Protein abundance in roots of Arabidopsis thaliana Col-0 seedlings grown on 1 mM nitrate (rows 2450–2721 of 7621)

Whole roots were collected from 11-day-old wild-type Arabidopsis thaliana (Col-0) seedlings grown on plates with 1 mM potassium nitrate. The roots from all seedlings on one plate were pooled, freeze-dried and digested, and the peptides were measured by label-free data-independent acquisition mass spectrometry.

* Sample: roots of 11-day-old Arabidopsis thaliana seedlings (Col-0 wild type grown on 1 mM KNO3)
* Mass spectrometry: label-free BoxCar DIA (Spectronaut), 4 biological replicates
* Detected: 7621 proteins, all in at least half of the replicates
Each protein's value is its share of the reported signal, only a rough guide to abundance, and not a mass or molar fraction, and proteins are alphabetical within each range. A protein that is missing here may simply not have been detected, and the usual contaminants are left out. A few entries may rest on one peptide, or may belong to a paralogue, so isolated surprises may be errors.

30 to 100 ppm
{"Gene": "AAE3", "Protein": "Oxalate--CoA ligase"}
{"Gene": "AAK6", "Protein": "Adenylate kinase isoenzyme 6 homolog"}
{"Gene": "ABA2", "Protein": "Xanthoxin dehydrogenase"}
{"Gene": "ABH1", "Protein": "Nuclear cap-binding protein subunit 1"}
{"Gene": "ACP2", "Protein": "Acyl carrier protein 2, chloroplastic"}
{"Gene": "AKR4C11", "Protein": "Aldo-keto reductase family 4 member C11"}
{"Gene": "ALG9", "Protein": "Alpha-1,2-mannosyltransferase ALG9"}
{"Gene": "ANN3", "Protein": "Annexin D3"}
{"Gene": "APC2", "Protein": "Calcium-dependent mitochondrial ATP-magnesium/phosphate carrier protein 2"}
{"Gene": "ARID4", "Protein": "AT-rich interactive domain-containing protein 4"}
{"Gene": "At1g04190", "Protein": "Tetratricopeptide repeat (TPR)-like superfamily protein"}
{"Gene": "At1g04430", "Protein": "Probable methyltransferase PMT8"}
{"Gene": "At1g05960", "Protein": "ARM repeat superfamily protein"}
{"Gene": "At1g06620", "Protein": "1-aminocyclopropane-1-carboxylate oxidase homolog 1"}
{"Gene": "At1g06900", "Protein": "Nardilysin-like"}
{"Gene": "At1g08220", "Protein": "ATPase complex subunit"}
{"Gene": "At1g09150", "Protein": "pseudouridine synthase and archaeosine transglycosylase (PUA) domain-containing protein"}
{"Gene": "At1g11330", "Protein": "G-type lectin S-receptor-like serine/threonine-protein kinase At1g11330"}
{"Gene": "At1g16790", "Protein": "ribosomal protein-like protein"}
{"Gene": "At1g18980", "Protein": "Germin-like protein subfamily T member 2"}
{"Gene": "At1g21065", "Protein": "secondary thiamine-phosphate synthase enzyme"}
{"Gene": "At1g21440", "Protein": "Phosphoenolpyruvate carboxylase family protein"}
{"Gene": "At1g21680", "Protein": "DPP6 N-terminal domain-like protein"}
{"Gene": "At1g21770", "Protein": "Acyl-CoA N-acyltransferases (NAT) superfamily protein"}
{"Gene": "At1g21900", "Protein": "Transmembrane emp24 domain-containing protein p24delta5"}
{"Gene": "At1g23130", "Protein": "Polyketide cyclase/dehydrase and lipid transport superfamily protein"}
{"Gene": "At1g23180", "Protein": "ARM repeat superfamily protein"}
{"Gene": "AT1G25570", "Protein": "Di-glucose binding protein with Leucine-rich repeat domain-containing protein"}
{"Gene": "At1g43690", "Protein": "ubiquitin interaction motif-containing protein"}
{"Gene": "At1g47380", "Protein": "Probable protein phosphatase 2C 12"}
{"Gene": "At1g49140", "Protein": "NADH dehydrogenase [ubiquinone] 1 beta subcomplex subunit 10-A"}
{"Gene": "At1g52370", "Protein": "Ribosomal protein L22p/L17e family protein"}
{"Gene": "At1g59520", "Protein": "(thale cress) hypothetical protein"}
{"Gene": "At1g59950", "Protein": "NAD(P)-linked oxidoreductase superfamily protein"}
{"Gene": "At1g63830", "Protein": "PLAC8 family protein"}
{"Gene": "At1g68300", "Protein": "Adenine nucleotide alpha hydrolases-like superfamily protein"}
{"Gene": "At1g69340", "Protein": "appr-1-p processing enzyme family protein"}
{"Gene": "AT1G71920", "Protein": "HISTIDINE BIOSYNTHESIS 6B"}
{"Gene": "At1g72230", "Protein": "Cupredoxin superfamily protein"}
{"Gene": "At1g73230", "Protein": "Nascent polypeptide-associated complex subunit beta"}
{"Gene": "At1g73740", "Protein": "UDP-Glycosyltransferase superfamily protein"}
{"Gene": "At1g74010", "Protein": "Calcium-dependent phosphotriesterase superfamily protein"}
{"Gene": "At1g74320", "Protein": "Probable choline kinase 2"}
{"Gene": "At1g75210", "Protein": "HAD-superfamily hydrolase%2C subfamily IG%2C 5'-nucleotidase"}
{"Gene": "At1g76810", "Protein": "eukaryotic translation initiation factor 2 (eIF-2) family protein"}
{"Gene": "AT1G77420", "Protein": "alpha/beta-Hydrolases superfamily protein"}
{"Gene": "At1g78800", "Protein": "UDP-Glycosyltransferase superfamily protein"}
{"Gene": "AT2G01710", "Protein": "Chaperone DnaJ-domain superfamily protein"}
{"Gene": "At2g14835", "Protein": "RING/U-box superfamily protein"}
{"Gene": "At2g16760", "Protein": "Calcium-dependent phosphotriesterase superfamily protein"}
{"Gene": "At2g19060", "Protein": "GDSL esterase/lipase At2g19060"}
{"Gene": "At2g20060", "Protein": "Ribosomal protein L4/L1 family"}
{"Gene": "At2g23540", "Protein": "GDSL esterase/lipase At2g23540"}
{"Gene": "At2g26360", "Protein": "Mitochondrial substrate carrier family protein"}
{"Gene": "AT2G27030", "Protein": "calmodulin 5"}
{"Gene": "At2g27730", "Protein": "Uncharacterized protein At2g27730, mitochondrial"}
{"Gene": "At2g30720", "Protein": "Thioesterase/thiol ester dehydrase-isomerase superfamily protein"}
{"Gene": "At2g30880", "Protein": "Pleckstrin homology (PH) domain-containing protein"}
{"Gene": "At2g31060", "Protein": "elongation factor family protein"}
{"Gene": "At2g33630", "Protein": "NAD(P)-binding Rossmann-fold superfamily protein"}
{"Gene": "At2g35010", "Protein": "Thioredoxin O1, mitochondrial"}
{"Gene": "At2g40090", "Protein": "Putative ABC1 protein At2g40090"}
{"Gene": "At2g40730", "Protein": "kinase family with ARM repeat domain-containing protein"}
{"Gene": "At3g02320", "Protein": "tRNA (guanine(26)-N(2))-dimethyltransferase 2"}
{"Gene": "At3g03305", "Protein": "Putative metallophosphoesterase At3g03305"}
{"Gene": "At3g03330", "Protein": "NAD(P)-binding Rossmann-fold superfamily protein"}
{"Gene": "At3g07180", "Protein": "GPI transamidase component PIG-S-like protein"}
{"Gene": "At3g08780", "Protein": "BRISC complex subunit Abro1-like protein"}
{"Gene": "AT3G12480", "Protein": "nuclear factor Y%2C subunit C11"}
{"Gene": "At3g15120", "Protein": "P-loop containing nucleoside triphosphate hydrolases superfamily protein"}
{"Gene": "At3g15710", "Protein": "Peptidase S24/S26A/S26B/S26C family protein"}
{"Gene": "At3g18760", "Protein": "Translation elongation factor EF1B/ribosomal protein S6 family protein"}
{"Gene": "At3g19508", "Protein": "LYR motif-containing protein At3g19508"}
{"Gene": "At3g19870", "Protein": "AP-5 complex subunit beta-like protein"}
{"Gene": "At3g22520", "Protein": "spindle assembly abnormal protein"}
{"Gene": "At3g25680", "Protein": "SLH domain protein"}
{"Gene": "At3g26700", "Protein": "Protein kinase superfamily protein"}
{"Gene": "AT3G47210", "Protein": "hypothetical protein (DUF247)"}
{"Gene": "At3g48140", "Protein": "B12D protein"}
{"Gene": "At3g50050", "Protein": "Eukaryotic aspartyl protease family protein"}
{"Gene": "At3g52640/At3g52650", "Protein": "Nicastrin"}
{"Gene": "At3g53100", "Protein": "GDSL esterase/lipase At3g53100"}
{"Gene": "At3g56820", "Protein": "RmlC-type cupin"}
{"Gene": "At3g62310", "Protein": "Probable pre-mRNA-splicing factor ATP-dependent RNA helicase DEAH2"}
{"Gene": "At3g62530", "Protein": "ARM repeat superfamily protein"}
{"Gene": "At4g01140", "Protein": "transmembrane protein%2C putative (DUF1191)"}
{"Gene": "At4g01860", "Protein": "Transducin family protein / WD-40 repeat family protein"}
{"Gene": "At4g08690", "Protein": "Sec14p-like phosphatidylinositol transfer family protein"}
{"Gene": "AT4G10750", "Protein": "Phosphoenolpyruvate carboxylase family protein"}
{"Gene": "AT4G14000", "Protein": "Putative methyltransferase family protein"}
{"Gene": "At4g15393", "Protein": "cytochrome P450%2C family 702%2C subfamily A%2C polypeptide 5"}
{"Gene": "At4g18440", "Protein": "L-Aspartase-like family protein"}
{"Gene": "At4g18930", "Protein": "Cyclic phosphodiesterase"}
{"Gene": "At4g22850", "Protein": "SNARE associated Golgi protein family"}
{"Gene": "At4g23510", "Protein": "Disease resistance protein (TIR-NBS-LRR class) family"}
{"Gene": "At4g24805", "Protein": "S-adenosyl-L-methionine-dependent methyltransferases superfamily protein"}
{"Gene": "At4g25900", "Protein": "Galactose mutarotase-like superfamily protein"}
{"Gene": "At4g28300", "Protein": "formin-like protein (DUF1421)"}
{"Gene": "At4g28440", "Protein": "Uncharacterized protein At4g28440"}
{"Gene": "At4g28480", "Protein": "DNAJ heat shock family protein"}
{"Gene": "At4g29360", "Protein": "Glucan endo-1,3-beta-glucosidase 12"}
{"Gene": "At4g32285", "Protein": "Probable clathrin assembly protein At4g32285"}
{"Gene": "At5g02740", "Protein": "Ribosomal protein S24e family protein"}
{"Gene": "At5g03430", "Protein": "phosphoadenosine phosphosulfate (PAPS) reductase family protein"}
{"Gene": "At5g10710", "Protein": "centromere protein O"}
{"Gene": "At5g15980", "Protein": "Small ribosomal subunit protein mS81 (rPPR8)"}
{"Gene": "At5g20060", "Protein": "alpha/beta-Hydrolases superfamily protein"}
{"Gene": "At5g24460", "Protein": "RING-H2 zinc finger protein"}
{"Gene": "At5g41770", "Protein": "crooked neck protein%2C putative / cell cycle protein"}
{"Gene": "AT5G42090", "Protein": "Lung seven transmembrane receptor family protein"}
{"Gene": "AT5G42860", "Protein": "late embryogenesis abundant protein%2C group 2"}
{"Gene": "AT5G47680", "Protein": "tRNA (guanine(9)-N1)-methyltransferase-like protein"}
{"Gene": "At5g49900", "Protein": "Beta-glucosidase%2C GBA2 type family protein"}
{"Gene": "AT5G50520", "Protein": "Major facilitator superfamily protein"}
{"Gene": "At5g53850", "Protein": "Probable bifunctional methylthioribulose-1-phosphate dehydratase/enolase-phosphatase E1"}
{"Gene": "At5g56900", "Protein": "Zinc finger CCCH domain-containing protein 64"}
{"Gene": "At5g57000", "Protein": "DEAD-box ATP-dependent RNA helicase"}
{"Gene": "At5g57700", "Protein": "BNR/Asp-box repeat family protein"}
{"Gene": "At5g58490", "Protein": "NAD(P)-binding Rossmann-fold superfamily protein"}
{"Gene": "At5g59530", "Protein": "1-aminocyclopropane-1-carboxylate oxidase homolog 11"}
{"Gene": "At5g61820", "Protein": "stress up-regulated Nod 19 protein"}
{"Gene": "AT5G62690", "Protein": "tubulin beta chain 2"}
{"Gene": "At5g67220", "Protein": "FMN-linked oxidoreductases superfamily protein"}
{"Gene": "At5g67630", "Protein": "P-loop containing nucleoside triphosphate hydrolases superfamily protein"}
{"Gene": "ATG3", "Protein": "Autophagy-related protein 3"}
{"Gene": "ATJ3", "Protein": "Chaperone protein dnaJ 3"}
{"Gene": "BCAT4", "Protein": "Methionine aminotransferase BCAT4"}
{"Gene": "BGLU42", "Protein": "Beta-glucosidase 42"}
{"Gene": "BGLU43", "Protein": "Beta-glucosidase 43"}
{"Gene": "BIG4", "Protein": "Brefeldin A-inhibited guanine nucleotide-exchange protein 4"}
{"Gene": "BRR2C", "Protein": "DExH-box ATP-dependent RNA helicase DExH14"}
{"Gene": "BSK1", "Protein": "Serine/threonine-protein kinase BSK1"}
{"Gene": "BSK3", "Protein": "Serine/threonine-protein kinase BSK3"}
{"Gene": "CAT1", "Protein": "Catalase-1"}
{"Gene": "CESA2", "Protein": "Cellulose synthase A catalytic subunit 2 [UDP-forming]"}
{"Gene": "CESA4", "Protein": "Cellulose synthase A catalytic subunit 4 [UDP-forming]"}
{"Gene": "CKA2", "Protein": "Casein kinase II subunit alpha-2"}
{"Gene": "CP31B", "Protein": "RNA-binding protein CP31B, chloroplastic"}
{"Gene": "CPEFG", "Protein": "Elongation factor G, chloroplastic"}
{"Gene": "CSN1", "Protein": "COP9 signalosome complex subunit 1"}
{"Gene": "CXE12", "Protein": "Probable carboxylesterase 12"}
{"Gene": "CXE18", "Protein": "Probable carboxylesterase 18"}
{"Gene": "CYP20-3", "Protein": "Peptidyl-prolyl cis-trans isomerase CYP20-3, chloroplastic"}
{"Gene": "CYP23", "Protein": "Peptidyl-prolyl cis-trans isomerase CYP23"}
{"Gene": "DAPB1", "Protein": "4-hydroxy-tetrahydrodipicolinate reductase 1, chloroplastic"}
{"Gene": "DCI1", "Protein": "Delta(3,5)-Delta(2,4)-dienoyl-CoA isomerase, peroxisomal"}
{"Gene": "DF1", "Protein": "Trihelix transcription factor DF1"}
{"Gene": "DHNAT1", "Protein": "1,4-dihydroxy-2-naphthoyl-CoA thioesterase 1"}
{"Gene": "DIM1A", "Protein": "Ribosomal RNA small subunit methyltransferase"}
{"Gene": "DXO1", "Protein": "NAD-capped RNA hydrolase DXO1"}
{"Gene": "ECHIA", "Protein": "Probable enoyl-CoA hydratase 1, peroxisomal"}
{"Gene": "ECT3", "Protein": "YTH domain-containing protein ECT3"}
{"Gene": "EMB1796", "Protein": "Pentatricopeptide repeat-containing protein At3g49240, mitochondrial"}
{"Gene": "ENO3", "Protein": "Cytosolic enolase 3"}
{"Gene": "ENODL19", "Protein": "Early nodulin-like protein 19"}
{"Gene": "ETFA", "Protein": "Electron transfer flavoprotein subunit alpha, mitochondrial"}
{"Gene": "FAH", "Protein": "Fumarylacetoacetase"}
{"Gene": "FTIP4", "Protein": "FT-interacting protein 4"}
{"Gene": "FTSH8", "Protein": "ATP-dependent zinc metalloprotease FTSH 8, chloroplastic"}
{"Gene": "FUT4", "Protein": "Probable fucosyltransferase 4"}
{"Gene": "FUT6", "Protein": "Fucosyltransferase 6"}
{"Gene": "GASA4", "Protein": "Gibberellin-regulated protein 4"}
{"Gene": "GATB", "Protein": "Glutamyl-tRNA(Gln) amidotransferase subunit B, chloroplastic/mitochondrial"}
{"Gene": "GC6", "Protein": "Golgin candidate 6"}
{"Gene": "GDH1", "Protein": "Glutamate dehydrogenase 1"}
{"Gene": "GGAT2", "Protein": "Glutamate--glyoxylate aminotransferase 2"}
{"Gene": "GPP1", "Protein": "(DL)-glycerol-3-phosphatase 1, mitochondrial"}
{"Gene": "GRXC4", "Protein": "Glutaredoxin-C4"}
{"Gene": "GSTU28", "Protein": "Glutathione S-transferase U28"}
{"Gene": "GT-2", "Protein": "Trihelix transcription factor GT-2"}
{"Gene": "GULLO2", "Protein": "L-gulonolactone oxidase 2"}
{"Gene": "HAT4", "Protein": "Homeobox-leucine zipper protein HAT4"}
{"Gene": "HERK1", "Protein": "Receptor-like protein kinase HERK 1"}
{"Gene": "HISN2", "Protein": "Histidine biosynthesis bifunctional protein hisIE, chloroplastic"}
{"Gene": "HMGCL", "Protein": "Hydroxymethylglutaryl-CoA lyase, mitochondrial"}
{"Gene": "IAN9", "Protein": "Immune-associated nucleotide-binding protein 9"}
{"Gene": "IMDH3", "Protein": "3-isopropylmalate dehydrogenase 3, chloroplastic"}
{"Gene": "IOS1", "Protein": "LRR receptor-like serine/threonine-protein kinase IOS1"}
{"Gene": "IPP1", "Protein": "Isopentenyl-diphosphate Delta-isomerase I, chloroplastic"}
{"Gene": "IPS1", "Protein": "Inositol-3-phosphate synthase isozyme 1"}
{"Gene": "IRK", "Protein": "Probable LRR receptor-like serine/threonine-protein kinase IRK"}
{"Gene": "JAL32", "Protein": "Jacalin-related lectin 32"}
{"Gene": "JAL8", "Protein": "Jacalin-related lectin 8"}
{"Gene": "JMJ21", "Protein": "Lysine-specific demethylase JMJ21"}
{"Gene": "LACS3", "Protein": "Long chain acyl-CoA synthetase 3"}
{"Gene": "LEA14", "Protein": "Probable desiccation-related protein LEA14"}
{"Gene": "LSM2", "Protein": "Sm-like protein LSM2"}
{"Gene": "MAP65-1", "Protein": "65-kDa microtubule-associated protein 1"}
{"Gene": "MAP65-6", "Protein": "65-kDa microtubule-associated protein 6"}
{"Gene": "MLO1", "Protein": "MLO-like protein 1"}
{"Gene": "MP3", "Protein": "Probable steroid-binding protein 3"}
{"Gene": "MPK11", "Protein": "Mitogen-activated protein kinase 11"}
{"Gene": "MPK15", "Protein": "Mitogen-activated protein kinase 15"}
{"Gene": "MPT2", "Protein": "Mitochondrial phosphate carrier protein 2, mitochondrial"}
{"Gene": "MRN1", "Protein": "Marneral synthase"}
{"Gene": "MSI4", "Protein": "WD-40 repeat-containing protein MSI4"}
{"Gene": "NADP-ME4", "Protein": "NADP-dependent malic enzyme 4, chloroplastic"}
{"Gene": "NAT3", "Protein": "Nucleobase-ascorbate transporter 3"}
{"Gene": "NPF7.2", "Protein": "Protein NRT1/ PTR FAMILY 7.2"}
{"Gene": "NUP1", "Protein": "Nuclear pore complex protein NUP1"}
{"Gene": "OASB", "Protein": "Cysteine synthase, chloroplastic/chromoplastic"}
{"Gene": "P4H2", "Protein": "Prolyl 4-hydroxylase 2"}
{"Gene": "PAT07", "Protein": "Probable protein S-acyltransferase 7"}
{"Gene": "PCR9", "Protein": "Protein PLANT CADMIUM RESISTANCE 9"}
{"Gene": "PCRK1", "Protein": "Serine/threonine-protein kinase PCRK1"}
{"Gene": "PDIL5-1", "Protein": "Protein disulfide-isomerase 5-1"}
{"Gene": "PDP3", "Protein": "PWWP domain-containing protein 3"}
{"Gene": "PEN3", "Protein": "Tirucalladienol synthase"}
{"Gene": "PEPR1", "Protein": "Leucine-rich repeat receptor-like protein kinase PEPR1"}
{"Gene": "PER63", "Protein": "Peroxidase 63"}
{"Gene": "PIP1-2", "Protein": "Aquaporin PIP1-2"}
{"Gene": "PIP1.4", "Protein": "Probable aquaporin PIP1-4"}
{"Gene": "PKP2", "Protein": "Plastidial pyruvate kinase 2"}
{"Gene": "PPOX1", "Protein": "Pyridoxine/pyridoxamine 5'-phosphate oxidase 1, chloroplastic"}
{"Gene": "PROT2", "Protein": "Proline transporter 2"}
{"Gene": "PSL4", "Protein": "Glucosidase 2 subunit beta"}
{"Gene": "PUMP2", "Protein": "Mitochondrial uncoupling protein 2"}
{"Gene": "PVA12", "Protein": "Vesicle-associated protein 1-2"}
{"Gene": "PYD2", "Protein": "Dihydropyrimidinase"}
{"Gene": "PYD3", "Protein": "Beta-ureidopropionase"}
{"Gene": "RABB1B", "Protein": "Ras-related protein RABB1b"}
{"Gene": "RBOHD", "Protein": "Respiratory burst oxidase homolog protein D"}
{"Gene": "RER1B", "Protein": "Protein RER1B"}
{"Gene": "RFC5", "Protein": "Replication factor C subunit 5"}
{"Gene": "RH20", "Protein": "DEAD-box ATP-dependent RNA helicase 20"}
{"Gene": "RICE1", "Protein": "Protein RISC-INTERACTING CLEARING 3'-5' EXORIBONUCLEASE 1"}
{"Gene": "RPL5", "Protein": "Large ribosomal subunit protein uL5c"}
{"Gene": "RPN9B", "Protein": "26S proteasome non-ATPase regulatory subunit 13 homolog B"}
{"Gene": "RPS14C", "Protein": "Small ribosomal subunit protein uS11x"}
{"Gene": "RPS19C", "Protein": "Small ribosomal subunit protein eS19x"}
{"Gene": "RPS2", "Protein": "Small ribosomal subunit protein uS2m"}
{"Gene": "RRA3", "Protein": "Arabinosyltransferase RRA3"}
{"Gene": "SBT1.6", "Protein": "Subtilisin-like protease SBT1.6"}
{"Gene": "SCL11", "Protein": "Scarecrow-like protein 11"}
{"Gene": "SCPL34", "Protein": "Serine carboxypeptidase-like 34"}
{"Gene": "SDH2-2", "Protein": "Succinate dehydrogenase [ubiquinone] iron-sulfur subunit 2, mitochondrial"}
{"Gene": "SKS1", "Protein": "Monocopper oxidase-like protein SKS1"}
{"Gene": "SOT12", "Protein": "Cytosolic sulfotransferase 12"}
{"Gene": "SPP2", "Protein": "Probable sucrose-phosphatase 2"}
{"Gene": "SPS3", "Protein": "Solanesyl diphosphate synthase 3, chloroplastic/mitochondrial"}
{"Gene": "STA1", "Protein": "Protein STABILIZED1"}
{"Gene": "STL2P", "Protein": "SEC12-like protein 2"}
{"Gene": "STY8", "Protein": "Serine/threonine-protein kinase STY8"}
{"Gene": "TAR2", "Protein": "Tryptophan aminotransferase-related protein 2"}
{"Gene": "TFIIB1", "Protein": "Transcription initiation factor IIB-1"}
{"Gene": "TIC214", "Protein": "Protein TIC 214"}
{"Gene": "TIF3D1", "Protein": "Eukaryotic translation initiation factor 3 subunit D"}
{"Gene": "TOC75-3", "Protein": "Protein TOC75-3, chloroplastic"}
{"Gene": "TOM9-2", "Protein": "Mitochondrial import receptor subunit TOM9-2"}
{"Gene": "TOPP8", "Protein": "Serine/threonine-protein phosphatase PP1 isozyme 8"}
{"Gene": "TOR1", "Protein": "Microtubule-associated protein TORTIFOLIA1"}
{"Gene": "TPK1", "Protein": "Thiamine pyrophosphokinase 1"}
{"Gene": "TUBB1", "Protein": "Tubulin beta-1 chain"}
{"Gene": "TYW1", "Protein": "S-adenosyl-L-methionine-dependent tRNA 4-demethylwyosine synthase"}
{"Gene": "UCNL", "Protein": "Serine/threonine-protein kinase UCNL"}
{"Gene": "UGT72E2", "Protein": "UDP-glycosyltransferase 72E2"}
{"Gene": "UGT73B4", "Protein": "UDP-glycosyltransferase 73B4"}
{"Gene": "UGT79B8", "Protein": "UDP-glycosyltransferase 79B8"}
{"Gene": "UGT79B9", "Protein": "UDP-glycosyltransferase 79B9"}
{"Gene": "UGT85A2", "Protein": "UDP-glycosyltransferase 85A2"}
{"Gene": "UKL5", "Protein": "Uridine kinase-like protein 5"}
{"Gene": "UMK3", "Protein": "UMP-CMP kinase 3"}
{"Gene": "URH2", "Protein": "Probable uridine nucleosidase 2"}
{"Gene": "VHA-a1", "Protein": "V-type proton ATPase subunit a1"}
{"Gene": "VIII-A", "Protein": "Myosin-3"}
{"Gene": "VIK", "Protein": "Serine/threonine-protein kinase VIK"}
{"Gene": "VPS29", "Protein": "Vacuolar protein sorting-associated protein 29"}
{"Gene": "VTE3", "Protein": "2-methyl-6-phytyl-1,4-hydroquinone methyltransferase, chloroplastic"}
{"Gene": "WSD4", "Protein": "Wax ester synthase/diacylglycerol acyltransferase 4"}
{"Gene": "XTH19", "Protein": "Xyloglucan endotransglucosylase/hydrolase protein 19"}
{"Gene": "XYN3", "Protein": "Endo-1,4-beta-xylanase 3"}
{"Gene": "YSL6", "Protein": "Probable metal-nicotianamine transporter YSL6"}